Homo sapiens MTRF1L, Peptide chain release factor 1-like, mitochondrial [Q9UGC7]

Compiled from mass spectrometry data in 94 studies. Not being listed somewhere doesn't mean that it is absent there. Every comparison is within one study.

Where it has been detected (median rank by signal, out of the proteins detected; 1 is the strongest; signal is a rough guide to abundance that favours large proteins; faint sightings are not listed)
KM12C cells — #2300 of 6800 (1 study)
KM12SM cells — #2400 of 6700 (1 study)
SW620 cells — #2400 of 6800 (1 study)
myocardium — #2800 of 6000 (1 study)
heart left ventricle — #3000 of 6800 (2 studies, 2600 to 3400)
A549-ACE2 cells — #3200 of 6300 (1 study)
2-cell embryo — #3200 of 6100 (1 study)
induced neurons — #3600 of 7600 (3 studies, 3300 to 6700)
right atrium — #3000 of 5200 (2 studies, 2700 to 3400)
colorectal cancer organoids — #3300 of 6200 (1 study)
right atrial appendage — #2700 of 3900 (1 study)
cultured breast cell line — #3600 of 6900 (1 study)
HAP1 cells — #3900 of 8300 (2 studies, 2100 to 5700)
A549-ACE2 cells (Homo sapiens with Severe acute respiratory syndrome coronavirus 2) — #3400 of 6300 (1 study)
left ventricle — #3400 of 6200 (3 studies, 2800 to 4300)
HepG2 cells — #3800 of 7300 (3 studies, 3500 to 5000)
K029A cells — #3500 of 6300 (1 study)
astrocytes (Homo sapiens with Human immunodeficiency virus 1 with Severe acute respiratory syndrome coronavirus 2) — #3400 of 5600 (1 study)
SW480 cells — #4100 of 7700 (2 studies, 2700 to 5400)
T-ALL cells — #4100 of 7500 (1 study)
HEK293T cells — #3700 of 6300 (3 studies, 3600 to 5300)
THP-1 cells — #4000 of 6600 (2 studies, 3900 to 4100)
left atrium — #3600 of 5300 (1 study)
T-REx-293 cells — #4700 of 8900 (1 study)
mesenchymal stem cells — #4000 of 6300 (1 study)
SK-MEL-28 cells — #5600 of 11000 (1 study)
glioma stem cells — #4500 of 7000 (1 study)
OV231 cells — #4600 of 7200 (1 study)
cancer cell lines — #4800 of 7300 (1 study)
kidney tubular epithelial cells — #5400 of 9200 (1 study)
AML cells — #4600 of 6600 (1 study)
U2OS cells — #5000 of 8000 (3 studies, 4400 to 5900)
RKO cells — #4900 of 7300 (3 studies, 3600 to 5000)
K562 cells — #4800 of 6900 (1 study)
N/TERT-1 keratinocytes — #4800 of 6900 (1 study)
HEK293 cells — #5300 of 8200 (6 studies, 3800 to 6100)
BE(2)-C cells — #5000 of 7400 (1 study)
Huh7 cells (Homo sapiens with Severe acute respiratory syndrome coronavirus 2) — #5100 of 7600 (1 study)
293T cells — #5200 of 7600 (1 study)
293T cells (Homo sapiens with Severe acute respiratory syndrome coronavirus 2) — #5200 of 7600 (1 study)
D283 Med cells — #5800 of 9600 (1 study)
iPSC-derived cardiomyocytes — #5500 of 8500 (2 studies, 3900 to 7100)
induced pluripotent stem cells — #5300 of 7800 (4 studies, 4300 to 5500)
urothelial cells — #5200 of 7500 (1 study)
A549 cells (Homo sapiens with Influenza A virus) — #5800 of 8600 (1 study)
HCT116 cells — #5700 of 8300 (5 studies, 3800 to 6800)
Huh7 cells — #6100 of 9200 (2 studies, 5100 to 7100)
cultured cancer cells — #5800 of 8300 (1 study)
HT-1080 cells — #6000 of 8900 (1 study)
SH-SY5Y cells — #6200 of 9400 (1 study)
1321N1 cells — #7000 of 11000 (1 study)
LS180 cells — #7300 of 11000 (1 study)

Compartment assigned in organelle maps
mitochondrion — NCI-H1975 cells, Flp-In 293 cells, U2OS cells, HEK293 cells, iNeurons
mitochondrial matrix — HEK293 cells, HCC827 cells, NCI-H322 cells

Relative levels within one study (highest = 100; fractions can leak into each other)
fractions of HEK293T cells: REEP5-positive ER membrane vesicles 100, microsomes 50, whole 23

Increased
DZNep vs vehicle, SARS-CoV infected — human A549-ACE2 cells — quantified only in SARS-CoV DZNep (n=4)
HIV-1 and SARS-CoV-2 co-infection vs mock — primary human brain astrocytes cultured from healthy cortical tissue — 1.7-fold (n=3)
gefitinib-resistant HCC827/GR vs parental HCC827 — human HCC827 lung adenocarcinoma cells — 1.7-fold (n=3)
MFN2-FLAG re-expression vs MFN2 knockout — human HEK293 cells — 2.1-fold (n=5)
PNPLA3-I148M vs wild-type PNPLA3 — human Hep3B hepatoma cells with endogenous PNPLA3 (HiBiT-tagged) — 1.4-fold (n=8)
narciclasine (24 h) vs DMSO — human HMC3 microglial cells — 1.8-fold (n=3)
Torin2 (24 h) vs DMSO — human HMC3 microglial cells — 2-fold (n=3)
day 8 vs day 0 of neuronal differentiation — H9 human embryonic stem cells differentiating into induced neurons by NGN2 induction — 1.5-fold (n=2)
day 10 vs day 0 of neuronal differentiation — H9 human embryonic stem cells differentiating into induced neurons by NGN2 induction — 1.5-fold (n=2)
day 12 vs day 0 of neuronal differentiation — H9 human embryonic stem cells differentiating into induced neurons by NGN2 induction — 1.5-fold (n=2)
day 7 of neuronal induction vs undifferentiated iPSCs — human iPSC-derived cells carrying doxycycline-inducible NGN2, cultured feeder-free — 2.9-fold (n=3)
day 14 of neuronal induction vs undifferentiated iPSCs — human iPSC-derived cells carrying doxycycline-inducible NGN2, cultured feeder-free — 3-fold (n=3)
day 3 of neuronal differentiation vs undifferentiated iPSCs — human KOLF2.1J iPSCs differentiated into neurons in culture — 2.8-fold (n=5)
day 7 of neuronal differentiation vs undifferentiated iPSCs — human KOLF2.1J iPSCs differentiated into neurons in culture — 4.1-fold (n=5)
day 10 of neuronal differentiation vs undifferentiated iPSCs — human KOLF2.1J iPSCs differentiated into neurons in culture — 4.3-fold (n=5)
day 14 of neuronal differentiation vs undifferentiated iPSCs — human KOLF2.1J iPSCs differentiated into neurons in culture — 5-fold (n=5); this study has 2 more such comparisons
H1N1 (MOI 5, 5 days) vs mock infection — human iPSC-derived (KOLF2.1J) neurons differentiated for 21 days — 1.6-fold (n=3)
day 17 of differentiation vs day 0 iPSCs — human Ff-I01 iPSCs differentiated into hepatocyte-like cells in 2D culture — 4.2-fold (n=2)
erdafitinib-resistant vs parental — human JMSU1 bladder cancer cells — 1.5-fold (n=3)
E14 (1 µM, 18 h) vs DMSO — human MM.1S multiple myeloma cells — 1.6-fold (n=4)
day 59 duct-like organoids vs day 13 pancreatic progenitors — pancreatic cells differentiated in vitro from human embryonic stem cell line HUES8 — 1.9-fold (n=3)
5 uM brequinar (24 h) vs DMSO — human PaTu-8988T pancreatic cancer cells — 1.4-fold (n=3)
differentiation for 10 days vs undifferentiated, wild type — human SH-SY5Y neuroblastoma cells — 1.8-fold (n=3)
PMA-differentiated M0 macrophages vs undifferentiated THP-1 monocytes — PMA-differentiated human THP-1 macrophages vs human THP-1 cells — 1.7-fold (n=3)
TBXT-inhibiting DARPin D4 vs control DARPin E3_5, both with non-targeting sgRNA — human UM-Chor1 chordoma cells expressing Cas9 — 1.9-fold (n=3)
TBXT-inhibiting DARPin D4 vs control DARPin E3_5, both with IGFBP3 knockout — human UM-Chor1 chordoma cells expressing Cas9 — 1.9-fold (n=3)

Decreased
indisulam (24 h) vs DMSO — human HCT116 cells — 2-fold (n=6)
GTPBP8 knockout vs wild type — mitochondria isolated from human HEK293 cells — 4.3-fold (n=3)
MFN2 knockout vs wild type — human HEK293 cells — 2-fold (n=5)
DMAC1 knockout vs wild type — human HEK293T cells — quantified only in wild type (n=3)
NDUFAF1 knockout vs wild type — human HEK293T cells — 2-fold (n=3)
induced hepatocytes vs iPSCs, both control — induced hepatocytes differentiated from human iPSCs in culture vs human induced pluripotent stem cells — 2.6-fold (n=5)
iPSC 201B7 vs parental dermal fibroblasts — human induced pluripotent stem cells 201B7 vs human dermal fibroblasts HDF1388 in culture — 1.9-fold (n=3)
chronic BRAF-inhibitor resistant vs parental, both DMSO-treated — human K029A melanoma cells — 1.4-fold (n=3)
JWJ-01-306 (3 days) vs DMSO — human pancreatic ductal adenocarcinoma cells — 1.7-fold (n=3)
JWJ-01-306 (5 days) vs DMSO — human pancreatic ductal adenocarcinoma cells — 1.9-fold (n=3)
sotorasib plus JWJ-01-306 vs sotorasib alone (5 days) — human pancreatic ductal adenocarcinoma cells — 2.1-fold (n=3)
5 uM brequinar (7 days) vs DMSO — human PaTu-8902 pancreatic cancer cells — 1.6-fold (n=3)
olaparib plus abiraterone (24 h) vs untreated — patient-derived organoids from metastatic prostate cancer (line B110L) — 1.7-fold (n=2)
10 µM TBBPA vs DMSO (8 days) — in vitro differentiated human SGBS adipocytes — 1.6-fold (n=4)

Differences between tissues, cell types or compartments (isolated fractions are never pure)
membrane/organelle fraction vs cytosol, resting cells — Homo sapiens CD4+ T cells — 2.8-fold higher (n=3)
microsomes vs cell lysate — human HEK293T cells expressing cleavable epitope-tagged REEP5 — 1.8-fold higher (n=3)